Sodium-independent sulfate anion transporter (SLC26A11), Homo sapiens

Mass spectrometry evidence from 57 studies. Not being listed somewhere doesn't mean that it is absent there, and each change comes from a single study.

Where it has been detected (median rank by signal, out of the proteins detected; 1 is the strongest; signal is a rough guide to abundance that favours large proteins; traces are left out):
retinal pigment epithelium	rank 2000 of 7100 (1 study)
monocyte-derived macrophages	rank 1800 of 5000 (4 studies, 1300 to 3200)
iPSC-derived retinal pigment epithelium	rank 3100 of 7600 (1 study)
iPSC-derived macrophages	rank 4100 of 9100 (1 study)
THP-1 macrophages	rank 3400 of 5600 (1 study)
skin fibroblasts	rank 3900 of 7300 (2 studies, 3600 to 4100)
microglia	rank 3900 of 7200 (1 study)
granulosa cells	rank 3800 of 5700 (1 study)
proximal tubular epithelial cells	rank 4000 of 6400 (1 study)
MCF7 cells	rank 4600 of 7800 (1 study)
NCI-H2030 cells	rank 4600 of 7900 (1 study)
lung endothelial cells	rank 4800 of 8500 (1 study)
cardiac endothelial cells	rank 4800 of 8400 (1 study)
kidney endothelial cells	rank 4900 of 8500 (1 study)
melanoma cells	rank 4700 of 7400 (1 study)
Ewing sarcoma cells	rank 4800 of 7300 (1 study)
HEK293 cells	rank 5400 of 8800 (2 studies, 4900 to 6000)
HepG2 cells	rank 5100 of 7300 (1 study)
blood outgrowth endothelial cells	rank 5500 of 8300 (1 study)
HUVEC	rank 5600 of 8500 (1 study)
valve interstitial cells	rank 5300 of 7600 (1 study)
NCI-H660 cells	rank 6000 of 9500 (1 study)
iPSC-derived dopaminergic neurons	rank 5800 of 8800 (1 study)
aortic endothelial cells	rank 5700 of 8600 (1 study)
liver endothelial cells	rank 5900 of 8400 (1 study)
D283 Med cells	rank 6300 of 9600 (1 study)
iPSC-derived cardiomyocytes	rank 7100 of 11000 (1 study)

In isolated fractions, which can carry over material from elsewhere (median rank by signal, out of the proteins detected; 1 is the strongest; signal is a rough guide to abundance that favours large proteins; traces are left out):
HEK293T cells, lysosomes	rank 490 of 2600 (1 study)
A549 cells, late endosomes (Homo sapiens with Influenza A virus)	rank 1000 of 7200 (1 study)

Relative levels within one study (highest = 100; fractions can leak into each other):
pleura cancer cell lines 100, biliary tract cancer cell lines 94, kidney cancer cell lines 64, endometrium cancer cell lines 48, down to bone cancer cell lines 17
MDA-MB-157 cells 100, HCC1419 cells 62, HCC38 cells 56, BT-20 cells 55, down to CAL-51 cells 44

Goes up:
human 1BR3-hTERT immortalized fibroblasts | 6 Gy irradiation (48 h) vs untreated, in PBRM1 knockout cells | 1.8× (n=2)
human ASC/TERT1 adipose-derived mesenchymal stem cells carrying an empty vector | osteogenic induction for 14 days vs growth medium (day 0), mock control cells | 1.8× (n=3)
primary human coronary artery endothelial cells cultured for 7 days | 1% O2 vs 20% O2 for 7 days | quantified only in 1% O2 (n=5)
human GSC456 glioblastoma stem cells | YRDC knockdown vs control knockdown, both in high threonine medium | 1.8× (n=4)
human HCC827 lung adenocarcinoma cells | gefitinib-resistant HCC827/GR vs parental HCC827 | quantified only in GR resistant (n=3)
human HEK293 cells | COX6B1 knockout vs wild type | 2.1× (n=3)
human HEK293 cells | ATP5F1B knockout vs wild type | 2.4× (n=3)
human HEK293T cells | chronic heat stress 39 °C for 1 day vs 37 °C, wild type | 1.7× (n=3)
human HEK293T cells | chronic heat stress 39 °C for 4 days vs 37 °C, wild type | 2.3× (n=3)
human HEK293T cells | chronic heat stress 39 °C for 4 days vs 37 °C, Hsp90α knockout | 2.5× (n=3)
human HEK293T cells | chronic heat stress 39 °C for 4 days vs 37 °C, Hsp90β knockout | 2.5× (n=3)
lysosomes purified from human HEK293T cells | LYSET knockout vs wild type | 2.1× (n=3)
human HMC3 microglial cells | Torin2 (24 h) vs DMSO | 2.3× (n=3)
human Huh7 hepatoma cells | 10 mM FAC vs untreated | 1.7× (n=4)
human Ff-I01 iPSCs differentiated into hepatocyte-like cells in 2D culture | day 4 of differentiation vs day 0 iPSCs | 2.6× (n=2)
human Ff-I01 iPSCs differentiated into hepatocyte-like cells in 2D culture | day 7 of differentiation vs day 0 iPSCs | 3.1× (n=3)
human Ff-I01 iPSCs differentiated into hepatocyte-like cells in 2D culture | day 9 of differentiation vs day 0 iPSCs | 1.9× (n=3)
human Ff-I01 iPSCs differentiated into hepatocyte-like cells in 2D culture | day 11 of differentiation vs day 0 iPSCs | 2.2× (n=3); this study has 3 more such comparisons
membrane proteins from human lung adenocarcinoma cell lines | CL1-5 cell line vs CL1-0 cell line | 2.3× (n=3)
surface proteins of human monocyte-derived macrophages differentiated in culture from CD14+ blood monocytes | interleukin-4 (M2a polarisation) vs M-CSF-only control | 2.2× (n=2)
monocyte-derived myeloid cells from healthy human blood donors | CAF-induced MDSC vs immature dendritic cells | 1.9× (n=3)
human OMM2.5 uveal melanoma cells expressing Cas9 with a doxycycline-inducible CDS2 sgRNA | doxycycline-induced CDS2 knockout vs DMSO vehicle | 1.5× (n=3)
in vitro differentiated human SGBS adipocytes | 10 µM TBBPA vs DMSO (8 days) | 3.1× (n=4)
in vitro differentiated human SGBS adipocytes | 10 µM TCBPA vs DMSO (8 days) | 2.2× (n=4)
human SH-SY5Y neuroblastoma cells | heterozygous USP7 knockout vs wild type, undifferentiated | 1.7× (n=3)
human SH-SY5Y neuroblastoma cells | differentiation for 10 days vs undifferentiated, wild type | 2.7× (n=3)
PMA-differentiated human THP-1 macrophages vs human THP-1 cells | PMA-differentiated M0 macrophages vs undifferentiated THP-1 monocytes | quantified only in M0 (n=3)
human VCaP prostate cancer cells after 2 days in hormone-deprived medium | 1 nM R1881 for 28 h vs DMSO | 1.8× (n=3)
human WI-38 fibroblast cells | aging vs control | 2.2×

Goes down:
human induced pluripotent stem cells 201B7 vs human dermal fibroblasts HDF1388 in culture | iPSC 201B7 vs parental dermal fibroblasts | 5.4× (n=3)
human JMSU1 bladder cancer cells | erdafitinib-resistant vs parental | 1.9× (n=3)
in vitro polarized macrophages derived from blood monocytes of healthy donors | M1 polarization (LPS + IFN-gamma) vs M2 polarization (IL-4 + IL-13) | 3.5× (n=3)
human induced pluripotent stem cell-derived retinal pigment epithelium monolayers | 48 h after enzymatic dissociation vs undissociated monolayer | 1.8× (n=3)
human UM-Chor1 chordoma cells expressing Cas9 | TBXT-inhibiting DARPin D4 vs control DARPin E3_5, both with IGFBP3 knockout | 1.6× (n=3)

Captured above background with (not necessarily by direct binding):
streptavidin pull-downs of APEX2-biotinylated proteins from human HEK293T cells | lysosomal APEX2 (LAMP1) vs cytosolic APEX2 (NES) | 5.3× (n=3)
anti-galectin-9 immunoprecipitates from human monocyte-derived dendritic cells vs anti-IgG isotype control immunoprecipitates from human monocyte-derived dendritic cells | galectin-9 IP vs isotype IgG IP | quantified only in Gal9 IP (n=3)

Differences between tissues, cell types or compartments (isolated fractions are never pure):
Homo sapiens A549 cells | late vs early endosomes, infected without amphotericin B | 3.4× higher (n=3)
Homo sapiens | immortalized HCMEC/D3 cells vs primary HBMVEC | 3.1× lower (n=3)

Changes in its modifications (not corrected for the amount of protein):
K600 ubiquitylation (GlyGly on lysine) (Q86WA9): left atrial appendage tissue of patients undergoing cardiac valve surgery | atrial fibrillation vs sinus rhythm | 2.7× higher (n=3)
S4 phosphorylation (Q86WA9): human HCT116 cells | Salmonella infection (30 min) vs uninfected | 1.5× higher (n=3)
S4 phosphorylation (Q86WA9): human pancreatic ductal adenocarcinoma cells | copanlisib plus subasumstat (24 h) vs vehicle control (24 h) | 1.8× higher (n=3)